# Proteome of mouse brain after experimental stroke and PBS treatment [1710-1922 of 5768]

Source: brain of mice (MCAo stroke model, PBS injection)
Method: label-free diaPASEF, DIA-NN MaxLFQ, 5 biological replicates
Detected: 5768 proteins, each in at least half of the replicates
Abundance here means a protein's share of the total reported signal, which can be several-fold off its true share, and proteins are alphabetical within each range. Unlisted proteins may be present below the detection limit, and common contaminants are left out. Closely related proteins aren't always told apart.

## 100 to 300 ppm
Acad9 (Complex I assembly factor ACAD9, mitochondrial)
Adss2 (Adenylosuccinate synthetase isozyme 2)
Aip (AH receptor-interacting protein)
Aldh1a1 (Aldehyde dehydrogenase 1A1)
Ank1 (Ankyrin-1)
Arhgef12 (Rho guanine nucleotide exchange factor 12)
Asap2 (Arf-GAP with SH3 domain, ANK repeat and PH domain-containing protein 2)
Banf1 (Barrier-to-autointegration factor)
Calb1 (Calbindin)
Carhsp1 (Calcium-regulated heat stable protein 1)
Ccny (Cyclin-Y)
Cfl2 (Cofilin-2)
Chm (Rab proteins geranylgeranyltransferase component A 1)
Chmp2a (Charged multivesicular body protein 2a)
Crocc (Rootletin)
Csnk1d/Csnk1e (Casein kinase I isoform delta)
Cspg5 (Chondroitin sulfate proteoglycan 5)
Cyfip1 (Cytoplasmic FMR1-interacting protein 1)
Cyp2d22 (Cytochrome P450)
Dhrs1 (Dehydrogenase/reductase SDR family member 1)
Dlgap1 (Disks large-associated protein 1)
Dmd (Dystrophin)
Dst (Dystonin)
Eef1e1 (Eukaryotic translation elongation factor 1 epsilon-1)
Elfn2 (Protein phosphatase 1 regulatory subunit 29)
Farsa (Phenylalanine--tRNA ligase alpha subunit)
Gpr162 (Probable G-protein coupled receptor 162)
Gria4 (Glutamate receptor 4)
Gstt1 (Glutathione S-transferase theta-1)
Gstz1 (Maleylacetoacetate isomerase)
Hdac2 (Histone deacetylase 2)
Hdhd3 (Haloacid dehalogenase-like hydrolase domain-containing protein 3)
Hebp1 (Heme-binding protein 1)
Hspg2 (Basement membrane-specific heparan sulfate proteoglycan core protein)
Kars1 (Lysine--tRNA ligase)
Kiaa1671 (Uncharacterized protein KIAA1671)
Lgi2 (Leucine-rich repeat LGI family member 2)
Macroh2a1 (Core histone macro-H2A.1)
Mast3 (Microtubule-associated serine/threonine-protein kinase 3)
Micu3 (Calcium uptake protein 3, mitochondrial)
Naa10 (N-alpha-acetyltransferase 10)
Ndufb3 (NADH dehydrogenase [ubiquinone] 1 beta subcomplex subunit 3)
Ndufs8 (NADH dehydrogenase [ubiquinone] iron-sulfur protein 8, mitochondrial)
Ntng1 (Netrin-G1)
Nudcd2 (NudC domain-containing protein 2)
Pafah1b3 (Platelet-activating factor acetylhydrolase IB subunit alpha1)
Pdlim5 (PDZ and LIM domain protein 5)
Pepd (Xaa-Pro dipeptidase)
Pitpnm1 (Membrane-associated phosphatidylinositol transfer protein 1)
Prkaa2 (5'-AMP-activated protein kinase catalytic subunit alpha-2)
Prkacb (cAMP-dependent protein kinase catalytic subunit beta)
Prmt8 (Protein arginine N-methyltransferase 8)
Prpf19 (Pre-mRNA-processing factor 19)
Pts (6-pyruvoyl tetrahydrobiopterin synthase)
Qki (KH domain-containing RNA-binding protein QKI)
Rab5a (Ras-related protein Rab-5A)
Ralb (Ras-related protein Ral-B)
Rhot1 (Mitochondrial Rho GTPase 1)
Rims2 (Regulating synaptic membrane exocytosis protein 2)
Rmc1 (Regulator of MON1-CCZ1 complex)
Srp68 (Signal recognition particle subunit SRP68)
Thrap3 (Thyroid hormone receptor-associated protein 3)
Tmem43 (Transmembrane protein 43)
Trappc1 (Trafficking protein particle complex subunit 1)
Ttc1 (Tetratricopeptide repeat protein 1)
Ttll12 (Tubulin--tyrosine ligase-like protein 12)
U2surp (U2 snRNP-associated SURP motif-containing protein)
Xpnpep1 (Xaa-Pro aminopeptidase 1)

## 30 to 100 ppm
Acss2 (Acetyl-coenzyme A synthetase, cytoplasmic)
Adgrb2 (Adhesion G protein-coupled receptor B2)
Adsl (Adenylosuccinate lyase)
Aldh18a1 (Delta-1-pyrroline-5-carboxylate synthase)
Aldh1b1 (Aldehyde dehydrogenase X, mitochondrial)
Aplp1 (Amyloid beta precursor like protein 1)
Aplp2 (Amyloid beta precursor like protein 2)
Arhgap32 (Rho GTPase-activating protein 32)
Arsb (Arylsulfatase B)
Arvcf (Splicing regulator ARVCF)
Atg16l1 (Autophagy-related protein 16-1)
Brsk1 (Serine/threonine-protein kinase BRSK1)
Cacybp (Calcyclin-binding protein)
Cavin1 (Caveolae-associated protein 1)
Ccdc85c (Coiled-coil domain-containing protein 85C)
Cdc42bpb (Serine/threonine-protein kinase MRCK beta)
Cdkl5 (Cyclin-dependent kinase-like 5)
Celf4 (CUGBP Elav-like family member 4)
Cep170 (Centrosomal protein of 170 kDa)
Cfap418 (Cilia- and flagella-associated protein 418)
Chordc1 (Cysteine and histidine-rich domain-containing protein 1)
Cit (Citron Rho-interacting kinase)
Ckap4 (Cytoskeleton-associated protein 4)
Clpb (Mitochondrial disaggregase)
Clstn1 (Calsyntenin-1)
Cluh (Clustered mitochondria protein homolog)
Col1a1 (Collagen alpha-1(I) chain)
Col6a5 (Collagen alpha-5(VI) chain)
Comtd1 (Catechol O-methyltransferase domain-containing protein 1)
Coq6 (Ubiquinone biosynthesis monooxygenase COQ6, mitochondrial)
Dagla (Diacylglycerol lipase-alpha)
Daglb (Diacylglycerol lipase-beta)
Dip2a (Disco-interacting protein 2 homolog A)
Dock9 (Dedicator of cytokinesis protein 9)
Dtd1 (D-aminoacyl-tRNA deacylase 1)
Dync1i2 (Cytoplasmic dynein 1 intermediate chain 2)
Eci1 (Enoyl-CoA delta isomerase 1, mitochondrial)
Eftud2 (116 kDa U5 small nuclear ribonucleoprotein component)
Eif3d (Eukaryotic translation initiation factor 3 subunit D)
Eif3g (Eukaryotic translation initiation factor 3 subunit G)
Eif4g3 (Eukaryotic translation initiation factor 4 gamma 3)
Erc1 (ELKS/Rab6-interacting/CAST family member 1)
Ergic1 (Endoplasmic reticulum-Golgi intermediate compartment protein 1)
Faah (Fatty-acid amide hydrolase 1)
Fam114a2 (Protein FAM114A2)
Fbll1 (RNA 2'-O-methyltransferase FBLL1)
Fdps (Farnesyl pyrophosphate synthase)
Fibp (Acidic fibroblast growth factor intracellular-binding protein)
Fut8 (Alpha-(1,6)-fucosyltransferase)
Gas7 (Growth arrest-specific protein 7)
Gdpd1 (Lysophospholipase D GDPD1)
Gipc1 (PDZ domain-containing protein GIPC1)
Glrx3 (Glutaredoxin-3)
Gpx4 (Phospholipid hydroperoxide glutathione peroxidase GPX4)
Grin2a (Glutamate receptor ionotropic, NMDA 2A)
Grm1 (Metabotropic glutamate receptor 1)
Grpel1 (GrpE protein homolog 1, mitochondrial)
Hexa (Beta-hexosaminidase subunit alpha)
Hint3 (Adenosine 5'-monophosphoramidase HINT3)
Hip1r (Huntingtin-interacting protein 1-related protein)
Hnrnpul1 (Heterogeneous nuclear ribonucleoprotein U-like protein 1)
Hprt1 (Hypoxanthine-guanine phosphoribosyltransferase)
Huwe1 (E3 ubiquitin-protein ligase HUWE1)
Ildr2 (Immunoglobulin-like domain-containing receptor 2)
Kcnb1 (Potassium voltage-gated channel subfamily B member 1)
Kit (Mast/stem cell growth factor receptor Kit)
Lactb (Serine beta-lactamase-like protein LACTB, mitochondrial)
Lactb2 (Endoribonuclease LACTB2)
Lrba (Lipopolysaccharide-responsive and beige-like anchor protein)
Lrrc57 (Leucine-rich repeat-containing protein 57)
Lrrc7 (Leucine-rich repeat-containing protein 7)
Lrrtm1 (Leucine-rich repeat transmembrane neuronal protein 1)
M6pr (Cation-dependent mannose-6-phosphate receptor)
Mblac2 (Acyl-coenzyme A thioesterase MBLAC2)
Mecr (Enoyl-[acyl-carrier-protein] reductase, mitochondrial)
Mycbp2 (E3 ubiquitin-protein ligase MYCBP2)
Nap1l4 (Nucleosome assembly protein 1-like 4)
Necab1 (N-terminal EF-hand calcium-binding protein 1)
Nedd4 (E3 ubiquitin-protein ligase NEDD4)
Nherf2 (Na(+)/H(+) exchange regulatory cofactor NHE-RF2)
Nit1 (Deaminated glutathione amidase)
Nos1 (Nitric oxide synthase 1)
Npepl1 (Probable aminopeptidase NPEPL1)
Nrbp1 (Nuclear receptor-binding protein)
Nup85 (Nuclear pore complex protein Nup85)
Osbpl1a (Oxysterol-binding protein-related protein 1)
Palm (Paralemmin-1)
Pcdh7 (Protocadherin 7)
Pck2 (Phosphoenolpyruvate carboxykinase [GTP], mitochondrial)
Pex11b (Peroxisomal membrane protein 11B)
Pitpnb (Phosphatidylinositol transfer protein beta isoform)
Pkp4 (Plakophilin-4)
Pls3 (Plastin-3)
Pon2 (Serum paraoxonase/arylesterase 2)
Prex1 (Phosphatidylinositol 3,4,5-trisphosphate-dependent Rac exchanger 1 protein)
Prpsap2 (Phosphoribosyl pyrophosphate synthase-associated protein 2)
Psmd14 (26S proteasome non-ATPase regulatory subunit 14)
Ptpmt1 (Phosphatidylglycerophosphatase and protein-tyrosine phosphatase 1)
Rab6a (Ras-related protein Rab-6A)
Rabggta (Geranylgeranyl transferase type-2 subunit alpha)
Rap1gap (Rap1 GTPase-activating protein 1)
Rasgrf2 (Ras-specific guanine nucleotide-releasing factor 2)
Rcan1 (Calcipressin-1)
Reep1 (Receptor expression-enhancing protein 1)
Reps1 (RalBP1-associated Eps domain-containing protein 1)
Rnpep (Aminopeptidase B)
Rpl22l1 (Ribosomal protein eL22-like 1)
Rpl28 (Large ribosomal subunit protein eL28)
Rtcb (RNA-splicing ligase RtcB homolog)
Scamp5 (Secretory carrier-associated membrane protein 5)
Sdhd (Succinate dehydrogenase [ubiquinone] cytochrome b small subunit, mitochondrial)
Sdr39u1 (Epimerase family protein SDR39U1)
Serpinh1 (Serpin H1)
Shisa4 (Protein shisa-4)
Slc25a51 (Mitochondrial nicotinamide adenine dinucleotide transporter SLC25A51)
Slk (STE20-like serine/threonine-protein kinase)
Smpd3 (Sphingomyelin phosphodiesterase 3)
Snap29 (Synaptosomal-associated protein 29)
Snx2 (Sorting nexin-2)
Snx5 (Sorting nexin-5)
Son (Protein SON)
Sord (Sorbitol dehydrogenase)
Sphk2 (Sphingosine kinase 2)
Spire1 (Protein spire homolog 1)
Stmn3 (Stathmin-3)
Stt3a (Dolichyl-diphosphooligosaccharide--protein glycosyltransferase subunit STT3A)
Stx12 (Syntaxin-12)
Stx4 (Syntaxin-4)
Stxbp5l (Syntaxin-binding protein 5-like)
Tbca (Tubulin-specific chaperone A)
Tcerg1 (Transcription elongation regulator 1)
Thop1 (Thimet oligopeptidase)
Tmem160 (Transmembrane protein 160)
Top2b (DNA topoisomerase 2-beta)
Trio (Triple functional domain protein)
Ttc9b (Tetratricopeptide repeat protein 9B)
Ubr4 (E3 ubiquitin-protein ligase UBR4)
Unc13a (Protein unc-13 homolog A)
Urod (Uroporphyrinogen decarboxylase)
Vkorc1l1 (Vitamin K epoxide reductase complex subunit 1-like protein 1)
Vps16 (Vacuolar protein sorting-associated protein 16 homolog)
Vps33b (Vacuolar protein sorting-associated protein 33B)
Vta1 (Vacuolar protein sorting-associated protein VTA1 homolog)
Wdr82 (WD repeat-containing protein 82)
Yeats2 (YEATS domain-containing protein 2)